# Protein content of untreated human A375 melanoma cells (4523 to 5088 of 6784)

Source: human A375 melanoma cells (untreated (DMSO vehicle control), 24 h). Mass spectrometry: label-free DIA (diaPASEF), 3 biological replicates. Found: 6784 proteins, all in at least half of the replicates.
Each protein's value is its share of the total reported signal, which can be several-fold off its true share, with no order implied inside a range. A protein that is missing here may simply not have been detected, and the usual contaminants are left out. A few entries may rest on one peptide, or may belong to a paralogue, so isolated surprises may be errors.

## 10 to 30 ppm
symbol	description
AASDHPPT	L-aminoadipate-semialdehyde dehydrogenase-phosphopantetheinyl transferase
ABCC4	ATP-binding cassette sub-family C member 4
ABCD3	ATP-binding cassette sub-family D member 3
ACAD11	Acyl-CoA dehydrogenase family member 11
ACOT8	Acyl-coenzyme A thioesterase 8
ACP5	Tartrate-resistant acid phosphatase type 5
ACSS1	Acetyl-coenzyme A synthetase 2-like, mitochondrial
ADAM9	Disintegrin and metalloproteinase domain-containing protein 9
ADD2	Beta-adducin
ADGRL2	Adhesion G protein-coupled receptor L2
AFAP1L2	Actin filament-associated protein 1-like 2
AGL	Glycogen debranching enzyme
AGO2	Protein argonaute-2
AHCYL2	Adenosylhomocysteinase 3
AIFM2	Ferroptosis suppressor protein 1
AKAP11	A-kinase anchor protein 11
ALDH4A1	Delta-1-pyrroline-5-carboxylate dehydrogenase, mitochondrial
ALKBH2	DNA oxidative demethylase ALKBH2
AMDHD2	N-acetylglucosamine-6-phosphate deacetylase
AMIGO2	Amphoterin-induced protein 2
ANAPC10	Anaphase-promoting complex subunit 10
ANAPC16	Anaphase-promoting complex subunit 16
ANK3	Ankyrin-3
ANKH	Mineralization regulator ANKH
ANKHD1	Ankyrin repeat and KH domain-containing protein 1
ANKRD39	Ankyrin repeat domain-containing protein 39
ANKS1A	Ankyrin repeat and SAM domain-containing protein 1A
ANTXR1	Anthrax toxin receptor 1
AP3M1	AP-3 complex subunit mu-1
APLP2	Amyloid beta precursor like protein 2
ARAP1	Arf-GAP with Rho-GAP domain, ANK repeat and PH domain-containing protein 1
ARAP3	Arf-GAP with Rho-GAP domain, ANK repeat and PH domain-containing protein 3
ARB2A	Cotranscriptional regulator ARB2A
ARFGEF2	Brefeldin A-inhibited guanine nucleotide-exchange protein 2
ARHGAP11A	Rho GTPase-activating protein 11A
ARHGAP35	Rho GTPase-activating protein 35
ARHGEF11	Rho guanine nucleotide exchange factor 11
ARL6	ADP-ribosylation factor-like protein 6
ARMC10	Armadillo repeat-containing protein 10
ARMCX4	Armadillo repeat-containing X-linked protein 4
ARMT1	Damage-control phosphatase ARMT1
ARSB	Arylsulfatase B
ASAH1	Acid ceramidase
ASCC1	Activating signal cointegrator 1 complex subunit 1
ASH2L	Set1/Ash2 histone methyltransferase complex subunit ASH2
ASRGL1	Isoaspartyl peptidase/L-asparaginase
ASXL1	Polycomb group protein ASXL1
ATG5	Autophagy protein 5
ATL3	Atlastin-3
ATM	Serine-protein kinase ATM
ATP11A	Phospholipid-transporting ATPase IH
ATP6V1C1	V-type proton ATPase subunit C 1
ATP6V1D	V-type proton ATPase subunit D
ATP7A	Copper-transporting ATPase 1
ATPAF2	ATP synthase mitochondrial F1 complex assembly factor 2
ATR	Serine/threonine-protein kinase ATR
ATXN7L3	Ataxin-7-like protein 3
B3GAT3	Galactosylgalactosylxylosylprotein 3-beta-glucuronosyltransferase 3
BAG5	BAG family molecular chaperone regulator 5
BAIAP2L1	BAR/IMD domain-containing adapter protein 2-like 1
BASP1	Brain acid soluble protein 1
BAZ2A	Bromodomain adjacent to zinc finger domain protein 2A
BCAM	Basal cell adhesion molecule
BCAT2	Branched-chain-amino-acid aminotransferase, mitochondrial
BCL2L1	Bcl-2-like protein 1
BET1L	BET1-like protein
BIN1	Myc box-dependent-interacting protein 1
BIRC6	Dual E2 ubiquitin-conjugating enzyme/E3 ubiquitin-protein ligase BIRC6
BLM	RecQ-like DNA helicase BLM
BLOC1S2	Biogenesis of lysosome-related organelles complex 1 subunit 2
BMPR1A	Bone morphogenetic protein receptor type-1A
BRAP	BRCA1-associated protein
BRD9	Bromodomain-containing protein 9
BRMS1	Breast cancer metastasis-suppressor 1
BRSK2	Serine/threonine-protein kinase BRSK2
C17orf75	Protein Njmu-R1
C19orf47	Uncharacterized protein C19orf47
C8orf82	UPF0598 protein C8orf82
CACTIN	Splicing factor Cactin
CAPN5	Calpain-5
CAPZA2	F-actin-capping protein subunit alpha-2
CARMIL1	F-actin-uncapping protein LRRC16A
CASKIN2	Caskin-2
CBX2	Chromobox protein homolog 2
CCDC25	Coiled-coil domain-containing protein 25
CCDC28B	Coiled-coil domain-containing protein 28B
CCDC93	Coiled-coil domain-containing protein 93
CCNH	Cyclin-H
CCNK	Cyclin-K
CCPG1	Cell cycle progression protein 1
CD81	CD81 antigen
CD99	CD99 antigen
CDC40	Pre-mRNA-processing factor 17
CDK13	Cyclin-dependent kinase 13
CDK4	Cyclin-dependent kinase 4
CDK5RAP1	Mitochondrial tRNA methylthiotransferase CDK5RAP1
CDKAL1	Threonylcarbamoyladenosine tRNA methylthiotransferase
CDYL	Chromodomain Y-like protein
CENPH	Centromere protein H
CEP164	Centrosomal protein of 164 kDa
CEP170B	Centrosomal protein of 170 kDa protein B
CEP350	Centrosome-associated protein 350
CHAC2	Glutathione-specific gamma-glutamylcyclotransferase 2
CHD2	Chromodomain-helicase-DNA-binding protein 2
CHD9	Chromodomain-helicase-DNA-binding protein 9
CHEK1	Serine/threonine-protein kinase Chk1
CHM	Rab proteins geranylgeranyltransferase component A 1
CHN1	N-chimaerin
CHST14	Carbohydrate sulfotransferase 14
CIAO1	Probable cytosolic iron-sulfur protein assembly protein CIAO1
CINP	Cyclin-dependent kinase 2-interacting protein
CIR1	Corepressor interacting with RBPJ 1
CLPTM1L	Lipid scramblase CLPTM1L
CNOT9	CCR4-NOT transcription complex subunit 9
CNST	Consortin
COG3	Conserved oligomeric Golgi complex subunit 3
COL6A1	Collagen alpha-1(VI) chain
COQ8B	Atypical kinase COQ8B, mitochondrial
COX7A2L	Cytochrome c oxidase subunit 7A2-like, mitochondrial
COX7C	Cytochrome c oxidase subunit 7C, mitochondrial
CPPED1	Serine/threonine-protein phosphatase CPPED1
CRACR2A	EF-hand calcium-binding domain-containing protein 4B
CRELD1	Protein disulfide isomerase CRELD1
CTCF	Transcriptional repressor CTCF
CTU2	Cytoplasmic tRNA 2-thiolation protein 2
CUTC	Copper homeostasis protein cutC homolog
CXXC5	CXXC-type zinc finger protein 5
DAPK3	Death-associated protein kinase 3
DCP2	m7GpppN-mRNA hydrolase
DCTN5	Dynactin subunit 5
DDX28	Probable ATP-dependent RNA helicase DDX28
DDX55	ATP-dependent RNA helicase DDX55
DEGS1	Sphingolipid delta(4)-desaturase DES1
DENND4C	DENN domain-containing protein 4C
DERL2	Derlin-2
DESI1	Desumoylating isopeptidase 1
DHRS1	Dehydrogenase/reductase SDR family member 1
DHX35	Probable ATP-dependent RNA helicase DHX35
DIXDC1	Dixin
DLG1	Disks large homolog 1
DNAJC1	DnaJ homolog subfamily C member 1
DNAJC24	DnaJ homolog subfamily C member 24
DOCK1	Dedicator of cytokinesis protein 1
DPH1	2-(3-amino-3-carboxypropyl)histidine synthase subunit 1
DPH3	Diphthamide biosynthesis protein 3
DPH5	Diphthine methyl ester synthase
DPH6	Diphthine--ammonia ligase
DPP7	Dipeptidyl peptidase 2
DTL	Denticleless protein homolog
DTX3	Probable E3 ubiquitin-protein ligase DTX3
DTX3L	E3 ubiquitin-protein ligase DTX3L
DVL2	Segment polarity protein dishevelled homolog DVL-2
ECM1	Extracellular matrix protein 1
ECSIT	Evolutionarily conserved signaling intermediate in Toll pathway, mitochondrial
EEF1E1	Eukaryotic translation elongation factor 1 epsilon-1
EEF2K	Eukaryotic elongation factor 2 kinase
EHD2	EH domain-containing protein 2
EIF2AK4	eIF-2-alpha kinase GCN2
EIF4A2	Eukaryotic initiation factor 4A-II
EIF4EBP2	Eukaryotic translation initiation factor 4E-binding protein 2
EIPR1	EARP and GARP complex-interacting protein 1
ELP2	Elongator complex protein 2
ENDOD1	Endonuclease domain-containing 1 protein
ENDOG	Endonuclease G, mitochondrial
ENKD1	Enkurin domain-containing protein 1
EPHB4	Ephrin type-B receptor 4
ERCC3	General transcription and DNA repair factor IIH helicase/translocase subunit XPB
ERRFI1	ERBB receptor feedback inhibitor 1
ESPL1	Separin
EXOC1	Exocyst complex component 1
EXOC2	Exocyst complex component 2
EXOC6	Exocyst complex component 6
EXOC7	Exocyst complex component 7
EXPH5	Exophilin-5
EXT2	Exostosin-2
EZH2	Histone-lysine N-methyltransferase EZH2
F8A1	40-kDa huntingtin-associated protein
FAM204A	Protein FAM204A
FAM234A	Protein FAM234A
FAM241A	Uncharacterized protein FAM241A
FANCD2	Fanconi anemia group D2 protein
FARP1	FERM, ARHGEF and pleckstrin domain-containing protein 1
FARS2	Phenylalanine--tRNA ligase, mitochondrial
FAS	Tumor necrosis factor receptor superfamily member 6
FBXO28	F-box only protein 28
FBXW9	F-box/WD repeat-containing protein 9
FDFT1	Squalene synthase
FHL1	Four and a half LIM domains protein 1
FLCN	Folliculin
FMNL3	Formin-like protein 3
FNBP1L	Formin-binding protein 1-like
FNTA	Protein farnesyltransferase/geranylgeranyltransferase type-1 subunit alpha
FOCAD	Focadhesin
FOXK2	Forkhead box protein K2
FPGT	Fucose-1-phosphate guanylyltransferase
FUCA1	Tissue alpha-L-fucosidase
GALK2	N-acetylgalactosamine kinase
GALNT1	Polypeptide N-acetylgalactosaminyltransferase 1
GATB	Glutamyl-tRNA(Gln) amidotransferase subunit B, mitochondrial
GCDH	Glutaryl-CoA dehydrogenase, mitochondrial
GDAP1	Ganglioside-induced differentiation-associated protein 1
GEMIN2	Gem-associated protein 2
GFER	FAD-linked sulfhydryl oxidase ALR
GGA1	ADP-ribosylation factor-binding protein GGA1
GGA3	ADP-ribosylation factor-binding protein GGA3
GGT7	Glutathione hydrolase 7
GID4	Glucose-induced degradation protein 4 homolog
GIPC3	PDZ domain-containing protein GIPC3
GIT2	ARF GTPase-activating protein GIT2
GLTP	Glycolipid transfer protein
GMEB2	Glucocorticoid modulatory element-binding protein 2
GMPPA	Mannose-1-phosphate guanylyltransferase regulatory subunit alpha
GNPNAT1	Glucosamine 6-phosphate N-acetyltransferase
GOLGA7	Golgin subfamily A member 7
GOPC	Golgi-associated PDZ and coiled-coil motif-containing protein
GORAB	RAB6-interacting golgin
GPSM3	G-protein-signaling modulator 3
GRPEL2	GrpE protein homolog 2, mitochondrial
GTPBP10	GTP-binding protein 10
HDAC3	Histone deacetylase 3
HDHD5	Haloacid dehalogenase-like hydrolase domain-containing 5
HEATR6	HEAT repeat-containing protein 6
HLA-E	HLA class I histocompatibility antigen, alpha chain E
HNRNPLL	Heterogeneous nuclear ribonucleoprotein L-like
HSCB	Iron-sulfur cluster co-chaperone protein HscB
HTT	Huntingtin
ICMT	Protein-S-isoprenylcysteine O-methyltransferase
IFT25	Intraflagellar transport protein 25 homolog
IFT27	Intraflagellar transport protein 27 homolog
IKBKB	Inhibitor of nuclear factor kappa-B kinase subunit beta
ILK	Scaffold protein ILK
ING3	Inhibitor of growth protein 3
INTS1	Integrator complex subunit 1
INTS6	Integrator complex subunit 6
IP6K1	Inositol hexakisphosphate kinase 1
IPMK	Inositol polyphosphate multikinase
ITCH	E3 ubiquitin-protein ligase Itchy homolog
ITPR1	Inositol 1,4,5-trisphosphate-gated calcium channel ITPR1
KANK1	KN motif and ankyrin repeat domain-containing protein 1
KCTD1	BTB/POZ domain-containing protein KCTD1
KCTD10	BTB/POZ domain-containing adapter for CUL3-mediated RhoA degradation protein 3
KCTD2	BTB/POZ domain-containing protein KCTD2
KDM4B	Lysine-specific demethylase 4B
KEAP1	Kelch-like ECH-associated protein 1
KIAA0319L	Dyslexia-associated protein KIAA0319-like protein
KIF20A	Kinesin-like protein KIF20A
KIF22	Kinesin-like protein KIF22
KIFAP3	Kinesin-associated protein 3
KMT2B	Histone-lysine N-methyltransferase 2B
KMT5A	N-lysine methyltransferase KMT5A
KRT19	Keratin, type I cytoskeletal 19
KTI12	Protein KTI12 homolog
KYAT3	Kynurenine--oxoglutarate transaminase 3
L2HGDH	L-2-hydroxyglutarate dehydrogenase, mitochondrial
LANCL1	Glutathione S-transferase LANCL1
LCOR	Ligand-dependent corepressor
LIMD1	LIM domain-containing protein 1
LIPA	Lysosomal acid lipase/cholesteryl ester hydrolase
LPCAT1	Lysophosphatidylcholine acyltransferase 1
LRRC8A	Volume-regulated anion channel subunit LRRC8A
LRSAM1	E3 ubiquitin-protein ligase LRSAM1
LSM1	U6 snRNA-associated Sm-like protein LSm1
LTBP3	Latent-transforming growth factor beta-binding protein 3
LTN1	E3 ubiquitin-protein ligase listerin
LY75	Lymphocyte antigen 75
MAF	Transcription factor Maf
MAN2A1	Alpha-mannosidase 2
MAP2K4	Dual specificity mitogen-activated protein kinase kinase 4
MAP4K4	Mitogen-activated protein kinase kinase kinase kinase 4
MAPT	Microtubule-associated protein tau
MBD1	Methyl-CpG-binding domain protein 1
MBD6	Methyl-CpG-binding domain protein 6
MCFD2	Multiple coagulation factor deficiency protein 2
MCRS1	Microspherule protein 1
MED23	Mediator of RNA polymerase II transcription subunit 23
MED25	Mediator of RNA polymerase II transcription subunit 25
MED27	Mediator of RNA polymerase II transcription subunit 27
MED7	Mediator of RNA polymerase II transcription subunit 7
MGRN1	E3 ubiquitin-protein ligase MGRN1
MID1IP1	Mid1-interacting protein 1
MMADHC	Cobalamin trafficking protein CblD
MMP16	Matrix metalloproteinase-16
MMS19	MMS19 nucleotide excision repair protein homolog
MNT	Max-binding protein MNT
MPLKIP	M-phase-specific PLK1-interacting protein
MRPL3	Large ribosomal subunit protein uL3m
MRPL32	Large ribosomal subunit protein bL32m
MRPL42	Large ribosomal subunit protein mL42
MRPS14	Small ribosomal subunit protein uS14m
MRPS9	Small ribosomal subunit protein uS9m
MSL1	Male-specific lethal 1 homolog
MT-ATP8	ATP synthase F(0) complex subunit 8
MTFR1L	Mitochondrial fission regulator 1-like
MTHFS	5-formyltetrahydrofolate cyclo-ligase
MTMR2	Phosphatidylinositol-3,5-bisphosphate 3-phosphatase MTMR2
MTX3	Metaxin-3
MYBL2	Myb-related protein B
MYO10	Unconventional myosin-X
NAA16	N-alpha-acetyltransferase 16, NatA auxiliary subunit
NAA35	N-alpha-acetyltransferase 35, NatC auxiliary subunit
NARS2	Asparaginyl-tRNA synthetase
NCKIPSD	NCK-interacting protein with SH3 domain
NCOA3	Nuclear receptor coactivator 3
NDEL1	Nuclear distribution protein nudE-like 1
NDOR1	NADPH-dependent diflavin oxidoreductase 1
NDUFAF5	Arginine-hydroxylase NDUFAF5, mitochondrial
NDUFAF7	Protein arginine methyltransferase NDUFAF7, mitochondrial
NDUFB5	NADH dehydrogenase [ubiquinone] 1 beta subcomplex subunit 5, mitochondrial
NDUFB9	NADH dehydrogenase [ubiquinone] 1 beta subcomplex subunit 9
NDUFC2	NADH dehydrogenase [ubiquinone] 1 subunit C2
NECTIN1	Nectin-1
NEDD4	E3 ubiquitin-protein ligase NEDD4
NEFL	Neurofilament light polypeptide
NEU1	Sialidase-1
NFAT5	Nuclear factor of activated T-cells 5
NFIX	Nuclear factor 1 X-type
NFX1	Transcriptional repressor NF-X1
NGRN	Neugrin
NLRX1	NLR family member X1
NME7	Nucleoside diphosphate kinase homolog 7
NMRAL1	NmrA-like family domain-containing protein 1
NPAT	Protein NPAT
NR3C1	Glucocorticoid receptor
NRGN	Neurogranin
NT5C	5'(3')-deoxyribonucleotidase, cytosolic type
NT5C2	Cytosolic purine 5'-nucleotidase
NUDT19	Acyl-coenzyme A diphosphatase NUDT19
NUF2	Kinetochore protein Nuf2
NUP210	Nuclear pore membrane glycoprotein 210
NUP85	Nuclear pore complex protein Nup85
OAF	Out at first protein homolog
OCC1	Overexpressed in colon carcinoma 1 protein
OCRL	Inositol polyphosphate 5-phosphatase OCRL
OPTN	Optineurin
ORC2	Origin recognition complex subunit 2
OSBPL11	Oxysterol-binding protein-related protein 11
OSBPL3	Oxysterol-binding protein-related protein 3
OSBPL8	Oxysterol-binding protein-related protein 8
PAIP2	Polyadenylate-binding protein-interacting protein 2
PALS1	Protein PALS1
PANK4	4'-phosphopantetheine phosphatase
PARG	Poly(ADP-ribose) glycohydrolase
PDE4DIP	Myomegalin
PDF	Peptide deformylase, mitochondrial
PDLIM2	PDZ and LIM domain protein 2
PET100	Protein PET100 homolog, mitochondrial
PEX11B	Peroxisomal membrane protein 11B
PEX3	Peroxisomal biogenesis factor 3
PHC3	Polyhomeotic-like protein 3
PHF6	PHD finger protein 6
PHPT1	14 kDa phosphohistidine phosphatase
PIGS	GPI-anchor transamidase component PIGS
PIK3C2B	Phosphatidylinositol 4-phosphate 3-kinase C2 domain-containing subunit beta
PIK3R2	Phosphatidylinositol 3-kinase regulatory subunit beta
PIMREG	Protein PIMREG
PITPNA	Phosphatidylinositol transfer protein alpha isoform
PKP2	Plakophilin-2
PKP4	Plakophilin-4
PLAUR	Urokinase plasminogen activator surface receptor
PLRG1	Pleiotropic regulator 1
PM20D2	Xaa-Arg dipeptidase
PMEPA1	Protein TMEPAI
PMM1	Phosphomannomutase 1
PNMA8A	Paraneoplastic antigen-like protein 8A
PNPLA8	Calcium-independent phospholipase A2-gamma
POGLUT1	Protein O-glucosyltransferase 1
POP5	Ribonuclease P/MRP protein subunit POP5
PPCS	Phosphopantothenate--cysteine ligase
PPM1B	Protein phosphatase 1B
PPM1F	Protein phosphatase 1F
PRIM1	DNA primase small subunit
PRKAB1	5'-AMP-activated protein kinase subunit beta-1
PRKAR2B	cAMP-dependent protein kinase type II-beta regulatory subunit
PRMT3	Protein arginine N-methyltransferase 3
PRPF18	Pre-mRNA-splicing factor 18
PRR12	Proline-rich protein 12
PRXL2A	Peroxiredoxin-like 2A
PTGR1	Prostaglandin reductase 1
PTGR3	Prostaglandin reductase 3
PTPN2	Tyrosine-protein phosphatase non-receptor type 2
PTPRA	Receptor-type tyrosine-protein phosphatase alpha
R3HDM1	R3H domain-containing protein 1
RAB11A	Ras-related protein Rab-11A
RAB38	Ras-related protein Rab-38
RAB5B	Ras-related protein Rab-5B
RAPGEF1	Rap guanine nucleotide exchange factor 1
RAPH1	Ras-associated and pleckstrin homology domains-containing protein 1
RBM15B	Putative RNA-binding protein 15B
RBM23	Probable RNA-binding protein 23
RCHY1	RING finger and CHY zinc finger domain-containing protein 1
RECQL5	ATP-dependent DNA helicase Q5
RELCH	RAB11-binding protein RELCH
RFC1	Replication factor C subunit 1
RFX1	MHC class II regulatory factor RFX1
RIPK2	Receptor-interacting serine/threonine-protein kinase 2
RNF146	E3 ubiquitin-protein ligase RNF146
RNF167	E3 ubiquitin-protein ligase RNF167
ROBO1	Roundabout homolog 1
RPE	Ribulose-phosphate 3-epimerase
RPS6KB1	Ribosomal protein S6 kinase beta-1
RPTOR	Regulatory-associated protein of mTOR
RRM2B	Ribonucleoside-diphosphate reductase subunit M2 B
RRN3	RNA polymerase I-specific transcription initiation factor RRN3
S100PBP	S100P-binding protein
SAPCD2	Suppressor APC domain-containing protein 2
SASS6	Spindle assembly abnormal protein 6 homolog
SCYL1	N-terminal kinase-like protein
SDHAF3	Succinate dehydrogenase assembly factor 3, mitochondrial
SEC11C	Signal peptidase complex catalytic subunit SEC11C
SEH1L	Nucleoporin SEH1
SEMA4C	Semaphorin-4C
SENP1	Sentrin-specific protease 1
SEPTIN6	Septin-6
SEPTIN8	Septin-8
SETD3	Actin-histidine N-methyltransferase
SFRP1	Secreted frizzled-related protein 1
SFXN4	Sideroflexin-4
SGO1	Shugoshin 1
SHCBP1	SHC SH2 domain-binding protein 1
SIRPA	Tyrosine-protein phosphatase non-receptor type substrate 1
SKA1	SKA complex subunit 1
SKIC8	Superkiller complex protein 8
SLC19A1	Reduced folate transporter
SLC25A15	Mitochondrial ornithine transporter 1
SLC25A17	Peroxisomal membrane protein PMP34
SLC30A7	Zinc transporter 7
SLC30A9	Proton-coupled zinc antiporter SLC30A9, mitochondrial
SLC39A1	Zinc transporter ZIP1
SLC39A6	Zinc transporter ZIP6
SLC6A15	Sodium-dependent neutral amino acid transporter B(0)AT2
SLFN11	Schlafen family member 11
SLFN5	Schlafen family member 5
SMARCA1	SWI/SNF-related matrix-associated actin-dependent regulator of chromatin subfamily A member 1
SMARCAD1	SWI/SNF-related matrix-associated actin-dependent regulator of chromatin subfamily A containing DEAD/H box 1
SMC5	Structural maintenance of chromosomes protein 5
SMC6	Structural maintenance of chromosomes protein 6
SMCHD1	Structural maintenance of chromosomes flexible hinge domain-containing protein 1
SNAPC4	snRNA-activating protein complex subunit 4
SNAPC5	snRNA-activating protein complex subunit 5
SNRK	SNF-related serine/threonine-protein kinase
SNX11	Sorting nexin-11
SNX30	Sorting nexin-30
SNX6	Sorting nexin-6
SNX9	Sorting nexin-9
SOD2	Superoxide dismutase [Mn], mitochondrial
SOX13	Transcription factor SOX-13
SPC25	Kinetochore protein Spc25
SREBF1	Sterol regulatory element-binding protein 1
SSBP3	Single-stranded DNA-binding protein 3
STK38L	Serine/threonine-protein kinase 38-like
STRN3	Striatin-3
STX5	Syntaxin-5
SULF2	Extracellular sulfatase Sulf-2
SUPT4H1	Transcription elongation factor SPT4
SUPV3L1	ATP-dependent RNA helicase SUPV3L1, mitochondrial
SWAP70	Switch-associated protein 70
SYNGR2	Synaptogyrin-2
SYNJ2BP	Synaptojanin-2-binding protein
SYT11	Synaptotagmin-11
TAB2	TGF-beta-activated kinase 1 and MAP3K7-binding protein 2
TANC2	Protein TANC2
TAPBP	Tapasin
TBC1D17	TBC1 domain family member 17
TBC1D4	TBC1 domain family member 4
TBCC	Tubulin-specific chaperone C
TBCEL	Tubulin-specific chaperone cofactor E-like protein
TCAF1	TRPM8 channel-associated factor 1
TCF3	Transcription factor E2-alpha
TDP1	Tyrosyl-DNA phosphodiesterase 1
TDRD3	Tudor domain-containing protein 3
TENT4B	Terminal nucleotidyltransferase 4B
TFAP2B	Transcription factor AP-2-beta
TGFB1I1	Transforming growth factor beta-1-induced transcript 1 protein
THADA	tRNA (32-2'-O)-methyltransferase regulator THADA
TIMELESS	Protein timeless homolog
TIMMDC1	Complex I assembly factor TIMMDC1, mitochondrial
TLK2	Serine/threonine-protein kinase tousled-like 2
TM7SF3	Transmembrane 7 superfamily member 3
TM9SF1	Transmembrane 9 superfamily member 1
TMEM11	Transmembrane protein 11, mitochondrial
TMEM160	Transmembrane protein 160
TMEM161A	Transmembrane protein 161A
TMEM184C	Transmembrane protein 184C
TMEM192	Transmembrane protein 192
TMEM209	Transmembrane protein 209
TMEM237	Transmembrane protein 237
TMEM248	Transmembrane protein 248
TMEM87A	Transmembrane protein 87A
TMOD2	Tropomodulin-2
TMTC3	Protein O-mannosyl-transferase TMTC3
TNK2	Activated CDC42 kinase 1
TNRC18	Trinucleotide repeat-containing gene 18 protein
TOLLIP	Toll-interacting protein
TOPORS	E3 ubiquitin-protein ligase Topors
TPPP3	Tubulin polymerization-promoting protein family member 3
TRAF2	TNF receptor-associated factor 2
TRIM2	Tripartite motif-containing protein 2
TRIM27	Zinc finger protein RFP
TRIM47	E3 ubiquitin-protein ligase TRIM47
TRMT5	tRNA (guanine(37)-N(1))-methyltransferase
TRNAU1AP	tRNA selenocysteine 1-associated protein 1
TRPS1	Zinc finger transcription factor Trps1
TSPAN14	Tetraspanin-14
TSPYL4	Testis-specific Y-encoded-like protein 4
TTC19	Tetratricopeptide repeat protein 19, mitochondrial
TTC31	Tetratricopeptide repeat protein 31
TTL	Tubulin--tyrosine ligase
TUBB2B	Tubulin beta-2B chain
UBAC1	Ubiquitin-associated domain-containing protein 1
UBE2G2	Ubiquitin-conjugating enzyme E2 G2
UBL3	Ubiquitin-like protein 3
UBN1	Ubinuclein-1
UBR1	E3 ubiquitin-protein ligase UBR1
UBTD2	Ubiquitin domain-containing protein 2
UGCG	Ceramide glucosyltransferase
ULBP2	UL16-binding protein 2
UNK	RING finger protein unkempt homolog
USP13	Ubiquitin carboxyl-terminal hydrolase 13
USP16	Ubiquitin carboxyl-terminal hydrolase 16
USP34	Ubiquitin carboxyl-terminal hydrolase 34
USP54	Ubiquitin carboxyl-terminal hydrolase 54
VAMP5	Vesicle-associated membrane protein 5
VHL	von Hippel-Lindau disease tumor suppressor
VPS26B	Vacuolar protein sorting-associated protein 26B
VPS52	Vacuolar protein sorting-associated protein 52 homolog
VRK3	Serine/threonine-protein kinase VRK3
VSNL1	Visinin-like protein 1
WASHC2C	WASH complex subunit 2C
WDFY1	WD repeat and FYVE domain-containing protein 1
WDHD1	WD repeat and HMG-box DNA-binding protein 1
WDR13	WD repeat-containing protein 13
WDR54	WD repeat-containing protein 54
WRAP53	Telomerase Cajal body protein 1
WRNIP1	ATPase WRNIP1
XPO6	Exportin-6
XXYLT1	Xyloside xylosyltransferase 1
XYLB	Xylulose kinase
YEATS4	YEATS domain-containing protein 4
YIPF3	Protein YIPF3
YIPF6	Protein YIPF6
YTHDF1	YTH domain-containing family protein 1
ZC3H10	Zinc finger CCCH domain-containing protein 10
ZC3H7A	Zinc finger CCCH domain-containing protein 7A
ZFAND1	AN1-type zinc finger protein 1
ZFAND3	AN1-type zinc finger protein 3
ZFP37	Zinc finger protein 37 homolog
ZKSCAN4	Zinc finger protein with KRAB and SCAN domains 4
ZMYM2	Zinc finger MYM-type protein 2
ZMYM3	Zinc finger MYM-type protein 3
ZMYM4	Zinc finger MYM-type protein 4
ZNF106	Zinc finger protein 106
ZNF146	Zinc finger protein OZF
ZNF219	Zinc finger protein 219
ZNF22	Zinc finger protein 22
ZNF318	Zinc finger protein 318
ZNF384	Zinc finger protein 384
ZNF48	Zinc finger protein 48
ZNF511	Zinc finger protein 511
ZNF512B	Zinc finger protein 512B
ZNF546	Zinc finger protein 546
ZNF560	Zinc finger protein 560
ZNF568	Zinc finger protein 568
ZNF608	Zinc finger protein 608
ZNF668	Zinc finger protein 668
ZNFX1	NFX1-type zinc finger-containing protein 1
ZSCAN26	Zinc finger and SCAN domain-containing protein 26